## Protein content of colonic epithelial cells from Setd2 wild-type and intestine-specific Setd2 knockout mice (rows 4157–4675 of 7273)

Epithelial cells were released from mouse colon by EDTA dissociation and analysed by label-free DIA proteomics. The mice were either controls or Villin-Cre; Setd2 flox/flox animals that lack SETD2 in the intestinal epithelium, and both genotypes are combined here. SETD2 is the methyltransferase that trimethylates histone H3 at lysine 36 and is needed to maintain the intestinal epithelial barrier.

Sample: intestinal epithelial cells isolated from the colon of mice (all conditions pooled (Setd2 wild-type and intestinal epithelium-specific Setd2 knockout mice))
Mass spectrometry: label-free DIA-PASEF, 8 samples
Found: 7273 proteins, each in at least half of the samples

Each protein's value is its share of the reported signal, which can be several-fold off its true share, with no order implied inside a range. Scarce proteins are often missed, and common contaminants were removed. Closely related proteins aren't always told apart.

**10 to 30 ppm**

| gene | protein |
| --- | --- |
| A1cf | APOBEC1 complementation factor |
| Aamp | Angio-associated migratory cell protein |
| Aars2 | Alanine--tRNA ligase, mitochondrial |
| Abcb1b | ATP-dependent translocase ABCB1 |
| Abcc4 | ATP-binding cassette sub-family C member 4 |
| Abhd10 | Palmitoyl-protein thioesterase ABHD10, mitochondrial |
| Abhd17b | Alpha/beta hydrolase domain-containing protein 17B |
| Abr | Active breakpoint cluster region-related protein |
| Ace2 | Angiotensin-converting enzyme 2 |
| Acer1 | Alkaline ceramidase 1 |
| Acox2 | Peroxisomal acyl-coenzyme A oxidase 2 |
| Actr5 | Actin-related protein 5 |
| Acyp1 | Acylphosphatase-1 |
| Adck1 | AarF domain-containing protein kinase 1 |
| Adissp | Adipose-secreted signaling protein |
| Adprs | ADP-ribosylhydrolase ARH3 |
| Aifm2 | Ferroptosis suppressor protein 1 |
| Aim2 | Interferon-inducible protein AIM2 |
| Alas1 | 5-aminolevulinate synthase, non-specific, mitochondrial |
| Alpi | Alkaline phosphatase |
| Anapc4 | Anaphase-promoting complex subunit 4 |
| Anapc7 | Anaphase-promoting complex subunit 7 |
| Ankrd13a | Ankyrin repeat domain-containing protein 13A |
| Ano6 | Anoctamin-6 |
| Anxa8 | Annexin A8 |
| Arap1 | Arf-GAP with Rho-GAP domain, ANK repeat and PH domain-containing protein 1 |
| Arb2a | Cotranscriptional regulator ARB2A |
| Arfgef3 | Brefeldin A-inhibited guanine nucleotide-exchange protein 3 |
| Arhgap12 | Rho GTPase-activating protein 12 |
| Arhgef2 | Rho guanine nucleotide exchange factor 2 |
| Arl2 | ADP-ribosylation factor-like protein 2 |
| Arsb | Arylsulfatase B |
| Aspscr1 | Tether containing UBX domain for GLUT4 |
| Atad2 | ATPase family AAA domain-containing protein 2 |
| Atg3 | Ubiquitin-like-conjugating enzyme ATG3 |
| Atg7 | Ubiquitin-like modifier-activating enzyme ATG7 |
| Atp8a1 | Phospholipid-transporting ATPase IA |
| Atpaf1 | ATP synthase mitochondrial F1 complex assembly factor 1 |
| Atxn10 | Ataxin-10 |
| Atxn3 | Ataxin-3 |
| Bag3 | BAG family molecular chaperone regulator 3 |
| Bag5 | BAG family molecular chaperone regulator 5 |
| Baz1a | Bromodomain adjacent to zinc finger domain protein 1A |
| Bccip | BRCA2 and CDKN1A-interacting protein |
| Bcl2l1 | Bcl-2-like protein 1 |
| Bco2 | Carotenoid-cleaving dioxygenase, mitochondrial |
| Bicdl2 | BICD family-like cargo adapter 2 |
| Bles03 | UPF0696 protein C11orf68 homolog |
| Borcs5 | BLOC-1-related complex subunit 5 |
| Brcc3 | Lys-63-specific deubiquitinase BRCC36 |
| Brd3 | Bromodomain-containing protein 3 |
| Camsap3 | Calmodulin-regulated spectrin-associated protein 3 |
| Cars2 | Probable cysteine--tRNA ligase, mitochondrial |
| Cbfb | Core-binding factor subunit beta |
| Cbl | E3 ubiquitin-protein ligase CBL |
| Ccdc167 | Coiled-coil domain-containing protein 167 |
| Ccdc25 | Coiled-coil domain-containing protein 25 |
| Ccdc6 | Coiled-coil domain-containing protein 6 |
| Cdc23 | Cell division cycle protein 23 homolog |
| Cdc42bpg | Serine/threonine-protein kinase MRCK gamma |
| Cdk4 | Cyclin-dependent kinase 4 |
| Cdk7 | Cyclin-dependent kinase 7 |
| Cdk8 | Cyclin-dependent kinase 8 |
| Cdkn1b | Cyclin-dependent kinase inhibitor 1B |
| Cdkn2aipnl | CDKN2AIP N-terminal-like protein |
| Cebpz | CCAAT/enhancer-binding protein zeta |
| Cebpzos | Protein CEBPZOS |
| Celf2 | CUGBP Elav-like family member 2 |
| Cfb | Complement factor B |
| Cfh | Complement factor H |
| Cftr | Cystic fibrosis transmembrane conductance regulator |
| Chpt1 | Cholinephosphotransferase 1 |
| Ckmt2 | Creatine kinase S-type, mitochondrial |
| Cks1b | Cyclin-dependent kinases regulatory subunit 1 |
| Cldn2 | Claudin-2 |
| Cldn4 | Claudin-4 |
| Clic6 | Chloride intracellular channel protein 6 |
| Clk3 | Dual specificity protein kinase CLK3 |
| Clp1 | Polyribonucleotide 5'-hydroxyl-kinase Clp1 |
| Cnot10 | CCR4-NOT transcription complex subunit 10 |
| Cnot2 | CCR4-NOT transcription complex subunit 2 |
| Cnst | Consortin |
| Coa8 | Cytochrome c oxidase assembly factor 8 |
| Commd3 | COMM domain-containing protein 3 |
| Commd6 | COMM domain-containing protein 6 |
| Commd8 | COMM domain-containing protein 8 |
| Cox10 | Protoheme IX farnesyltransferase, mitochondrial |
| Cpe | Carboxypeptidase E |
| Creg1 | Protein CREG1 |
| Crybg2 | Crystallin beta-gamma domain containing 2 |
| Ctu2 | Cytoplasmic tRNA 2-thiolation protein 2 |
| Cul4a | Cullin-4A |
| Cul4b | Cullin-4B |
| Cul5 | Cullin-5 |
| Cwc22 | Pre-mRNA-splicing factor CWC22 homolog |
| Cwc27 | Spliceosome-associated protein CWC27 homolog |
| Cygb | Cytoglobin |
| Cyp2d10 | Cytochrome P450 2D10 |
| Cyp39a1 | 24-hydroxycholesterol 7-alpha-hydroxylase |
| Cyp3a44 | Cytochrome P450 3A |
| Cyp4f13 | Cytochrome P450 CYP4F13 |
| Cyth1 | Cytohesin-1 |
| Cyth2 | Cytohesin-2 |
| Czib | CXXC motif containing zinc binding protein |
| Daam1 | Disheveled-associated activator of morphogenesis 1 |
| Dag1 | Dystroglycan 1 |
| Daxx | Death domain-associated protein 6 |
| Dcaf1 | DDB1- and CUL4-associated factor 1 |
| Dcaf13 | DDB1- and CUL4-associated factor 13 |
| Dcaf7 | DDB1- and CUL4-associated factor 7 |
| Ddx20 | Probable ATP-dependent RNA helicase DDX20 |
| Ddx24 | ATP-dependent RNA helicase DDX24 |
| Ddx56 | Probable ATP-dependent RNA helicase DDX56 |
| Degs1 | Sphingolipid delta(4)-desaturase DES1 |
| Dhrs13 | Dehydrogenase/reductase SDR family member 13 |
| Dhx29 | ATP-dependent RNA helicase DHX29 |
| Dhx30 | ATP-dependent RNA helicase DHX30 |
| Dio1 | Type I iodothyronine deiodinase |
| Dis3l2 | DIS3-like exonuclease 2 |
| Dtd1 | D-aminoacyl-tRNA deacylase 1 |
| Dus3l | tRNA-dihydrouridine(47) synthase [NAD(P)(+)]-like |
| Dym | Dymeclin |
| Edc3 | Enhancer of mRNA-decapping protein 3 |
| Efemp1 | EGF-containing fibulin-like extracellular matrix protein 1 |
| Ehmt1 | Histone-lysine N-methyltransferase EHMT1 |
| Eif2b1 | Translation initiation factor eIF2B subunit alpha |
| Eif2b5 | Translation initiation factor eIF2B subunit epsilon |
| Eif4g3 | Eukaryotic translation initiation factor 4 gamma 3 |
| Elmo1 | Engulfment and cell motility protein 1 |
| Elmod2 | ELMO domain-containing protein 2 |
| Eloa | Elongin-A |
| Entpd4 | Ectonucleoside triphosphate diphosphohydrolase 4 |
| Ep300 | Histone acetyltransferase p300 |
| Epb41l4b | Band 4.1-like protein 4B |
| Eps15 | Epidermal growth factor receptor substrate 15 |
| Ergic2 | Endoplasmic reticulum-Golgi intermediate compartment protein 2 |
| Esrp2 | Epithelial splicing regulatory protein 2 |
| Exd2 | Exonuclease 3'-5' domain-containing protein 2 |
| Exoc2 | Exocyst complex component 2 |
| Exoc3 | Exocyst complex component 3 |
| Exosc3 | Exosome complex component RRP40 |
| Ezh1 | Histone-lysine N-methyltransferase EZH1 |
| F13a1 | Coagulation factor XIII A chain |
| Fabp4 | Fatty acid-binding protein, adipocyte |
| Fam50a | Protein FAM50A |
| Fam8a1 | Family with sequence similarity 8, member A1 |
| Fbxo22 | F-box only protein 22 |
| Fcf1 | rRNA-processing protein FCF1 homolog |
| Fibp | Acidic fibroblast growth factor intracellular-binding protein |
| Frmd8 | FERM domain-containing protein 8 |
| Fxn | Frataxin, mitochondrial |
| Fxr2 | RNA-binding protein FXR2 |
| Galc | Galactocerebrosidase |
| Gbp2 | Guanylate-binding protein 2 |
| Gbp7 | Guanylate-binding protein 7 |
| Gcnt1 | Beta-1,3-galactosyl-O-glycosyl-glycoprotein beta-1,6-N-acetylglucosaminyltransferase |
| Gde1 | Glycerophosphodiester phosphodiesterase 1 |
| Ggt6 | Glutathione hydrolase 6 |
| Gnl1 | Guanine nucleotide-binding protein-like 1 |
| Golga1 | Golgin subfamily A member 1 |
| Golt1b | Vesicle transport protein GOT1B |
| Gpatch1 | G patch domain-containing protein 1 |
| Gpt2 | Alanine aminotransferase 2 |
| Grk2 | Beta-adrenergic receptor kinase 1 |
| Gtf2f1 | General transcription factor IIF subunit 1 |
| Gtf2h4 | General transcription factor IIH subunit 4 |
| Gtf3c3 | General transcription factor IIIC, polypeptide 3 |
| Hdac3 | Histone deacetylase 3 |
| Heatr5b | HEAT repeat-containing protein 5B |
| Herpud1 | Homocysteine-responsive endoplasmic reticulum-resident ubiquitin-like domain member 1 protein |
| Hltf | Helicase-like transcription factor |
| Hmgcr | 3-hydroxy-3-methylglutaryl-coenzyme A reductase |
| Hnf1a | Hepatocyte nuclear factor 1-alpha |
| Hook2 | Protein Hook homolog 2 |
| Hoxa13 | Homeobox protein Hox-A13 |
| Hs1bp3 | HCLS1-binding protein 3 |
| Hs2st1 | Heparan sulfate 2-O-sulfotransferase 1 |
| Hyi | Putative hydroxypyruvate isomerase |
| Iap | IgE-binding protein |
| Ica1 | Islet cell autoantigen 1 |
| Ifitm2 | Interferon-induced transmembrane protein 2 |
| Ifrd2 | Interferon-related developmental regulator 2 |
| Ighv1-76 | Immunoglobulin heavy variable 1-76 |
| Igkv1-135 | Immunoglobulin kappa variable 1-135 |
| Igkv12-44 | Immunoglobulin kappa variable 12-44 |
| Igkv3-7 | Immunoglobulin kappa variable 3-7 |
| Igkv8-19 | Immunoglobulin kappa variable 8-19 |
| Ilkap | Integrin-linked kinase-associated serine/threonine phosphatase 2C |
| Impa2 | Inositol monophosphatase 2 |
| Ino80 | Chromatin-remodeling ATPase INO80 |
| Inpp5j | Phosphatidylinositol 4,5-bisphosphate 5-phosphatase A |
| Ints10 | Integrator complex subunit 10 |
| Ints2 | Integrator complex subunit 2 |
| Ipo4 | Importin-4 |
| Iqsec2 | IQ motif and SEC7 domain-containing protein 2 |
| Irf2 | Interferon regulatory factor 2 |
| Isca1 | Iron-sulfur cluster assembly 1 homolog, mitochondrial |
| Itfg1 | T-cell immunomodulatory protein |
| Itgb2 | Integrin beta-2 |
| Jpt2 | Jupiter microtubule associated homolog 2 |
| Kat7 | Histone acetyltransferase KAT7 |
| Kcmf1 | E3 ubiquitin-protein ligase KCMF1 |
| Kcnk1 | Potassium channel subfamily K member 1 |
| Kcnq1 | Potassium voltage-gated channel subfamily KQT member 1 |
| Kctd5 | BTB/POZ domain-containing protein KCTD5 |
| Kdelr1 | ER lumen protein-retaining receptor 1 |
| Kdelr3 | ER lumen protein-retaining receptor 3 |
| Kif21a | Kinesin-like protein KIF21A |
| Klf4 | Krueppel-like factor 4 |
| Kti12 | Protein KTI12 homolog |
| Kxd1 | KxDL motif-containing protein 1 |
| Lama4 | Laminin subunit alpha-4 |
| Lamb3 | Laminin subunit beta-3 |
| Lamc2 | Laminin subunit gamma-2 |
| Lancl1 | Glutathione S-transferase LANCL1 |
| Larp4b | La-related protein 4B |
| Lats1 | Serine/threonine-protein kinase LATS1 |
| Lcmt1 | Leucine carboxyl methyltransferase 1 |
| Leng8 | Leukocyte receptor cluster member 8 homolog |
| Leo1 | RNA polymerase-associated protein LEO1 |
| Leprot | Leptin receptor gene-related protein |
| Lhfpl2 | LHFPL tetraspan subfamily member 2 protein |
| Lig1 | DNA ligase 1 |
| Lipt2 | Octanoyl-[acyl-carrier-protein]:protein N-octanoyltransferase LIPT2, mitochondrial |
| Llgl1 | Lethal(2) giant larvae protein homolog 1 |
| Lpar1 | Lysophosphatidic acid receptor 1 |
| Lpcat4 | Lysophospholipid acyltransferase LPCAT4 |
| Lpgat1 | Acyl-CoA:lysophosphatidylglycerol acyltransferase 1 |
| Lrg1 | Leucine-rich HEV glycoprotein |
| Lrrc8a | Volume-regulated anion channel subunit LRRC8A |
| Lsm14a | Protein LSM14 homolog A |
| Luc7l | Putative RNA-binding protein Luc7-like 1 |
| Lyplal1 | Lysophospholipase-like protein 1 |
| Map4k1 | Mitogen-activated protein kinase kinase kinase kinase 1 |
| Mapk14 | Mitogen-activated protein kinase 14 |
| Mast4 | Microtubule-associated serine/threonine-protein kinase 4 |
| Mbd1 | Methyl-CpG-binding domain protein 1 |
| Mbd3 | Methyl-CpG-binding domain protein 3 |
| Mboat1 | Membrane-bound glycerophospholipid O-acyltransferase 1 |
| Mcm3ap | Germinal-center associated nuclear protein |
| Mcmbp | Mini-chromosome maintenance complex-binding protein |
| Mcur1 | Mitochondrial calcium uniporter regulator 1 |
| Mdc1 | Mediator of DNA damage checkpoint protein 1 |
| Mdn1 | Midasin |
| Meaf6 | Chromatin modification-related protein MEAF6 |
| Med14 | Mediator of RNA polymerase II transcription subunit 14 |
| Med17 | Mediator of RNA polymerase II transcription subunit 17 |
| Memo1 | Protein MEMO1 |
| Men1 | Menin |
| Mettl17 | Ribosome assembly protein METTL17, mitochondrial |
| Mgat5 | Alpha-1,6-mannosylglycoprotein 6-beta-N-acetylglucosaminyltransferase A |
| Mical1 | [F-actin]-monooxygenase MICAL1 |
| Micall2 | MICAL-like protein 2 |
| Mlst8 | Target of rapamycin complex subunit LST8 |
| Mospd2 | Motile sperm domain-containing protein 2 |
| Mrs2 | Magnesium transporter MRS2 homolog, mitochondrial |
| Mrtfb | Myocardin-related transcription factor B |
| Msi2 | RNA-binding protein Musashi homolog 2 |
| Mtor | Serine/threonine-protein kinase mTOR |
| Mtrf1l | Peptide chain release factor 1-like, mitochondrial |
| Muc4 | Mucin-4 |
| Mvk | Mevalonate kinase |
| Naa25 | N-alpha-acetyltransferase 25, NatB auxiliary subunit |
| Naa35 | N-alpha-acetyltransferase 35, NatC auxiliary subunit |
| Naaladl2 | N-acetylated alpha-linked acidic dipeptidase-like 2 |
| Nadk | NAD kinase |
| Nae1 | NEDD8-activating enzyme E1 regulatory subunit |
| Nagk | N-acetyl-D-glucosamine kinase |
| Nat2 | Arylamine N-acetyltransferase 2 |
| Ncapg | Non-SMC condensin I complex, subunit G |
| Ndc1 | Nucleoporin NDC1 |
| Necap1 | Adaptin ear-binding coat-associated protein 1 |
| Nedd4l | E3 ubiquitin-protein ligase NEDD4-like |
| Nelfcd | Negative elongation factor D |
| Nemf | Ribosome quality control complex subunit NEMF |
| Nemp1 | Nuclear envelope integral membrane protein 1 |
| Nepro | Nucleolus and neural progenitor protein |
| Neurl3 | E3 ubiquitin-protein ligase NEURL3 |
| Nfib | Nuclear factor 1 B-type |
| Nherf4 | Na(+)/H(+) exchange regulatory cofactor NHE-RF4 |
| Nhsl3 | NHS-like protein 3 |
| Nisch | Nischarin |
| Nkiras2 | NF-kappa-B inhibitor-interacting Ras-like protein 2 |
| Nmd3 | 60S ribosomal export protein NMD3 |
| Nmnat3 | Nicotinamide/nicotinic acid mononucleotide adenylyltransferase 3 |
| Noa1 | Nitric oxide-associated protein 1 |
| Nob1 | RNA-binding protein NOB1 |
| Noc4l | Nucleolar complex protein 4 homolog |
| Nop14 | Nucleolar protein 14 |
| Nop9 | Nucleolar protein 9 |
| Nostrin | Nostrin |
| Nr3c1 | Glucocorticoid receptor |
| Nsa2 | Ribosome biogenesis protein NSA2 homolog |
| Nt5dc1 | 5'-nucleotidase domain-containing protein 1 |
| Ntmt1 | N-terminal Xaa-Pro-Lys N-methyltransferase 1 |
| Nubp2 | Cytosolic Fe-S cluster assembly factor NUBP2 |
| Nudt12 | NAD-capped RNA hydrolase NUDT12 |
| Nudt6 | Nucleoside diphosphate-linked moiety X motif 6 |
| Nudt7 | Peroxisomal coenzyme A diphosphatase NUDT7 |
| Oplah | 5-oxoprolinase |
| Osbpl3 | Oxysterol-binding protein-related protein 3 |
| P10404 | MLV-related proviral Env polyprotein |
| Pak1ip1 | p21-activated protein kinase-interacting protein 1 |
| Pak3 | Serine/threonine-protein kinase PAK 3 |
| Pals1 | Protein PALS1 |
| Paox | Peroxisomal N(1)-acetyl-spermine/spermidine oxidase |
| Pard3b | Partitioning defective 3 homolog B |
| Parg | Poly(ADP-ribose) glycohydrolase |
| Pcsk7 | Proprotein convertase subtilisin/kexin type 7 |
| Pdf | Peptide deformylase, mitochondrial |
| Pdp1 | [Pyruvate dehydrogenase [acetyl-transferring]]-phosphatase 1, mitochondrial |
| Perp | p53 apoptosis effector related to PMP-22 |
| Pet100 | Protein PET100 homolog, mitochondrial |
| Pex19 | Peroxisomal biogenesis factor 19 |
| Pgap2 | Acyltransferase PGAP2 |
| Pgs1 | CDP-diacylglycerol--glycerol-3-phosphate 3-phosphatidyltransferase, mitochondrial |
| Phf10 | PHD finger protein 10 |
| Phf3 | PHD finger protein 3 |
| Phpt1 | 14 kDa phosphohistidine phosphatase |
| Pigb | GPI alpha-1,2-mannosyltransferase 3 |
| Pigbos1 | MCG1034862 |
| Pigo | GPI ethanolamine phosphate transferase 3, catalytic subunit |
| Pik3c3 | Phosphatidylinositol 3-kinase catalytic subunit type 3 |
| Pin1 | Peptidyl-prolyl cis-trans isomerase NIMA-interacting 1 |
| Pitpnm1 | Membrane-associated phosphatidylinositol transfer protein 1 |
| Pkn2 | Serine/threonine-protein kinase N2 |
| Pkp4 | Plakophilin-4 |
| Plekhf2 | Pleckstrin homology domain-containing family F member 2 |
| Plekhg3 | Pleckstrin homology domain-containing family G member 3 |
| Plpp6 | Polyisoprenoid diphosphate/phosphate phosphohydrolase PLPP6 |
| Plxna2 | Plexin-A2 |
| Pnpla8 | Calcium-independent phospholipase A2-gamma |
| Pofut2 | GDP-fucose protein O-fucosyltransferase 2 |
| Pold3 | DNA polymerase delta subunit 3 |
| Polr1d | DNA-directed RNA polymerases I and III subunit RPAC2 |
| Polr2k | DNA-directed RNA polymerases I, II, and III subunit RPABC4 |
| Polrmt | DNA-directed RNA polymerase, mitochondrial |
| Pou2f1 | POU domain, class 2, transcription factor 1 |
| Ppan | Suppressor of SWI4 1 homolog |
| Ppat | Amidophosphoribosyltransferase |
| Ppic | Peptidyl-prolyl cis-trans isomerase C |
| Ppp1r12c | Protein phosphatase 1 regulatory subunit 12C |
| Ppp1r37 | Protein phosphatase 1 regulatory subunit 37 |
| Ppp1r8 | Nuclear inhibitor of protein phosphatase 1 |
| Ppp4r3a | Serine/threonine-protein phosphatase 4 regulatory subunit 3A |
| Ppt2 | Lysosomal thioesterase PPT2 |
| Prkcb | Protein kinase C beta type |
| Prnp | Major prion protein |
| Prpsap2 | Phosphoribosyl pyrophosphate synthase-associated protein 2 |
| Prune1 | Exopolyphosphatase PRUNE1 |
| Psmd10 | 26S proteasome non-ATPase regulatory subunit 10 |
| Psmg2 | Proteasome assembly chaperone 2 |
| Ptdss2 | Phosphatidylserine synthase 2 |
| Ptpn18 | Tyrosine-protein phosphatase non-receptor type 18 |
| Pus1 | Pseudouridylate synthase 1 homolog |
| Pycr1 | Pyrroline-5-carboxylate reductase 1, mitochondrial |
| Q6PIU9 | Uncharacterized protein FLJ45252 homolog |
| Q91Z58 | Uncharacterized protein C6orf132 homolog |
| Q9CYS6 | Uncharacterized protein C2orf72 homolog |
| Rab13 | Ras-related protein Rab-13 |
| Rab19 | Ras-related protein Rab-19 |
| Rab24 | Ras-related protein Rab-24 |
| Rabep2 | Rab GTPase-binding effector protein 2 |
| Rabl6 | Rab-like protein 6 |
| Rai14 | Ankycorbin |
| Ralgapb | Ral GTPase-activating protein subunit beta |
| Ranbp10 | Ran-binding protein 10 |
| Ranbp9 | Ran-binding protein 9 |
| Rap2c | Ras-related protein Rap-2c |
| Rasa3 | Ras GTPase-activating protein 3 |
| Rb1 | Retinoblastoma-associated protein |
| Rbbp6 | E3 ubiquitin-protein ligase RBBP6 |
| Rbfox2 | RNA binding protein fox-1 homolog 2 |
| Rbm28 | RNA-binding protein 28 |
| Rbp2 | Retinol-binding protein 2 |
| Reps2 | RalBP1-associated Eps domain-containing protein 2 |
| Rexo2 | Oligoribonuclease, mitochondrial |
| Rhbdl2 | Rhomboid-related protein 2 |
| Rheb | GTP-binding protein Rheb |
| Rint1 | RAD50-interacting protein 1 |
| Rnaseh2c | Ribonuclease H2 subunit C |
| Rnf121 | E3 ubiquitin ligase Rnf121 |
| Rnf128 | E3 ubiquitin-protein ligase RNF128 |
| Rnf170 | E3 ubiquitin-protein ligase RNF170 |
| Rnft1 | E3 ubiquitin-protein ligase RNFT1 |
| Rock1 | Rho-associated protein kinase 1 |
| Rpl7l1 | Large ribosomal subunit protein uL30-like 1 |
| Rpp30 | Ribonuclease P protein subunit p30 |
| Rpp40 | Ribonuclease P protein subunit p40 |
| Rras | Ras-related protein R-Ras |
| Rreb1 | Ras-responsive element-binding protein 1 |
| Rsf1 | Remodeling and spacing factor 1 |
| Sap130 | Histone deacetylase complex subunit SAP130 |
| Sardh | Sarcosine dehydrogenase, mitochondrial |
| Sbno1 | Protein strawberry notch homolog 1 |
| Scaf11 | SR-related CTD-associated factor 11 |
| Scd2 | Stearoyl-CoA desaturase 2 |
| Scrn2 | Secernin-2 |
| Sdsl | Serine dehydratase-like |
| Sec16b | Protein transport protein Sec16B |
| Selenoh | Selenoprotein H |
| Sema4g | Semaphorin-4G |
| Septin10 | Septin-10 |
| Serpinc1 | Antithrombin-III |
| Serpinh1 | Serpin H1 |
| Sgpp1 | Sphingosine-1-phosphate phosphatase 1 |
| Shoc2 | Leucine-rich repeat protein SHOC-2 |
| Shroom3 | Protein Shroom3 |
| Sirt2 | NAD-dependent protein deacetylase sirtuin-2 |
| Skic3 | Superkiller complex protein 3 |
| Slc12a8 | Solute carrier family 12 member 8 |
| Slc25a46 | Mitochondrial outer membrane protein SLC25A46 |
| Slc2a13 | Proton myo-inositol cotransporter |
| Slc37a2 | Glucose-6-phosphate exchanger SLC37A2 |
| Slc39a5 | Zinc transporter ZIP5 |
| Slc5a3 | Sodium/myo-inositol cotransporter |
| Slc5a8 | Sodium-coupled monocarboxylate transporter 1 |
| Slc66a3 | Solute carrier family 66 member 3 |
| Slfn9 | Schlafen family member 9 |
| Smg1 | Serine/threonine-protein kinase SMG1 |
| Smndc1 | Survival of motor neuron-related-splicing factor 30 |
| Snip1 | Smad nuclear-interacting protein 1 |
| Soat1 | Sterol O-acyltransferase 1 |
| Sorbs1 | Sorbin and SH3 domain-containing protein 1 |
| Srxn1 | Sulfiredoxin-1 |
| Ssh3 | Protein phosphatase Slingshot homolog 3 |
| Stk10 | Serine/threonine-protein kinase 10 |
| Stk38l | Serine/threonine-protein kinase 38-like |
| Stx3 | Syntaxin-3 |
| Sult2b1 | Sulfotransferase 2B1 |
| Swap70 | Switch-associated protein 70 |
| Sytl4 | Synaptotagmin-like protein 4 |
| Taf10 | Transcription initiation factor TFIID subunit 10 |
| Taf4 | TATA-box binding protein associated factor 4 |
| Tapt1 | Transmembrane anterior posterior transformation protein 1 |
| Tax1bp1 | Tax1-binding protein 1 homolog |
| Tbc1d22a | TBC1 domain family member 22A |
| Tdg | G/T mismatch-specific thymine DNA glycosylase |
| Tdrd3 | Tudor domain-containing protein 3 |
| Tecpr1 | Tectonin beta-propeller repeat-containing protein 1 |
| Tefm | Transcription elongation factor, mitochondrial |
| Tfb1m | Dimethyladenosine transferase 1, mitochondrial |
| Thbs4 | Thrombospondin-4 |
| Thnsl2 | Threonine synthase-like 2 |
| Thoc7 | THO complex subunit 7 homolog |
| Thy1 | Thy-1 membrane glycoprotein |
| Tle3 | Transducin-like enhancer protein 3 |
| Tlk1 | Serine/threonine-protein kinase tousled-like 1 |
| Tmem14c | Transmembrane protein 14C |
| Tmem186 | Transmembrane protein 186 |
| Tmem209 | Transmembrane protein 209 |
| Tmem222 | Transmembrane protein 222 |
| Tmem63b | Mechanosensitive cation channel TMEM63B |
| Tnpo2 | Transportin-2 |
| Tnrc6b | Trinucleotide repeat-containing gene 6B protein |
| Top3b | DNA topoisomerase 3-beta-1 |
| Tor1a | Torsin-1A |
| Tpd52l1 | Tumor protein D53 |
| Traf4 | TNF receptor-associated factor 4 |
| Trappc1 | Trafficking protein particle complex subunit 1 |
| Trappc10 | Trafficking protein particle complex subunit 10 |
| Trappc11 | Trafficking protein particle complex subunit 11 |
| Trim2 | Tripartite motif-containing protein 2 |
| Trim23 | E3 ubiquitin-protein ligase TRIM23 |
| Trmt1 | tRNA (guanine(26)-N(2))-dimethyltransferase |
| Trmt2a | tRNA (uracil-5-)-methyltransferase homolog A |
| Trmt5 | tRNA (guanine(37)-N(1))-methyltransferase |
| Trrap | Transformation/transcription domain-associated protein |
| Tspan14 | Tetraspanin-14 |
| Tstd3 | Thiosulfate sulfurtransferase/rhodanese-like domain-containing protein 3 |
| Ttc39b | Tetratricopeptide repeat protein 39B |
| Ttr | Transthyretin |
| Tubal3 | Tubulin alpha chain-like 3 |
| Tubg1 | Tubulin gamma-1 chain |
| Tusc3 | Dolichyl-diphosphooligosaccharide--protein glycosyltransferase subunit TUSC3 |
| Tut7 | Terminal uridylyltransferase 7 |
| Tyk2 | Non-receptor tyrosine-protein kinase TYK2 |
| Ube2j2 | Ubiquitin-conjugating enzyme E2 J2 |
| Ube2r2 | Ubiquitin-conjugating enzyme E2 R2 |
| Ube3a | Ubiquitin-protein ligase E3A |
| Ube4b | Ubiquitin conjugation factor E4 B |
| Ubqln4 | Ubiquilin-4 |
| Ubr2 | E3 ubiquitin-protein ligase UBR2 |
| Uck2 | Uridine-cytidine kinase 2 |
| Uevld | Ubiquitin-conjugating enzyme E2 variant 3 |
| Ugt2b35 | UDP-glucuronosyltransferase |
| Uqcc1 | Ubiquinol-cytochrome c reductase complex assembly factor 1 |
| Urod | Uroporphyrinogen decarboxylase |
| Use1 | Vesicle transport protein USE1 |
| Usp33 | Ubiquitin carboxyl-terminal hydrolase 33 |
| Usp38 | Ubiquitin carboxyl-terminal hydrolase 38 |
| Utp14a | U3 small nucleolar RNA-associated protein 14 homolog A |
| Utp23 | rRNA-processing protein UTP23 homolog |
| Vamp2 | Vesicle-associated membrane protein 2 |
| Vdr | Vitamin D3 receptor |
| Virma | Protein virilizer homolog |
| Vma22 | Vacuolar ATPase assembly protein VMA22 |
| Vps33b | Vacuolar protein sorting-associated protein 33B |
| Vsig1 | V-set and immunoglobulin domain-containing protein 1 |
| Wdr11 | WD repeat-containing protein 11 |
| Wdr3 | WD repeat-containing protein 3 |
| Wdr44 | WD repeat-containing protein 44 |
| Wdr74 | WD repeat-containing protein 74 |
| Wrnip1 | ATPase WRNIP1 |
| Xpnpep3 | Xaa-Pro aminopeptidase 3 |
| Xpo5 | Exportin-5 |
| Yap1 | Transcriptional coactivator YAP1 |
| Ypel5 | Protein yippee-like 5 |
| Ythdc1 | YTH domain-containing protein 1 |
| Zbp1 | Z-DNA-binding protein 1 |
| Zbtb8os | Protein archease |
| Zc3h4 | Zinc finger CCCH domain-containing protein 4 |
| Zdhhc20 | Palmitoyltransferase ZDHHC20 |
| Zdhhc21 | Palmitoyltransferase ZDHHC21 |
| Zdhhc3 | Palmitoyltransferase ZDHHC3 |
| Zdhhc5 | Palmitoyltransferase ZDHHC5 |
| Zfand6 | AN1-type zinc finger protein 6 |
| Znfx1 | NFX1-type zinc finger-containing protein 1 |
| Zpr1 | Zinc finger protein ZPR1 |